## N-acetylaspartate synthetase (Nat8l), Rattus norvegicus

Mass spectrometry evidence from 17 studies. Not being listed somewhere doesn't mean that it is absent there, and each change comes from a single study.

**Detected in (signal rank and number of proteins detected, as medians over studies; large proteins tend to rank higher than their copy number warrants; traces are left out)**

  cerebellar white matter	no. 2200 of 4900 (1 study)
  spinal cord	no. 2500 of 5500 (4 studies, 1500 to 3700)
  brain	no. 2000 of 3400 (4 studies, 1800 to 3600)
  nucleus accumbens	no. 2300 of 4600 (1 study)
  trigeminal ganglion	no. 2500 of 4800 (1 study)
  cerebellum molecular layer	no. 2600 of 5100 (1 study)
  hippocampus	no. 3700 of 8000 (3 studies, 2300 to 4500)
  frontal cortex	no. 4000 of 6700 (1 study)

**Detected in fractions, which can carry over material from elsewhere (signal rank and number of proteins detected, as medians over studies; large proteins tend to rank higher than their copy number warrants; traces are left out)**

  brain, synaptic vesicles	no. 500 of 3200 (1 study)

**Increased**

  angiotumoroids of primary rat breast tumor cells co-cultured with adipose-derived microvascular fragments in low-attachment culture vs spheroids of primary rat breast tumor cells grown in low-attachment culture | angiotumoroid (tumor cells plus microvascular fragments) vs tumor cell spheroid | quantified only in Angiotumoroid (n=4)
  angiotumoroids of primary rat breast tumor cells co-cultured with adipose-derived microvascular fragments in low-attachment culture vs spheroids of rat adipose-derived microvascular fragments grown in low-attachment culture | angiotumoroid (tumor cells plus microvascular fragments) vs microvascular fragment spheroid | quantified only in Angiotumoroid (n=4)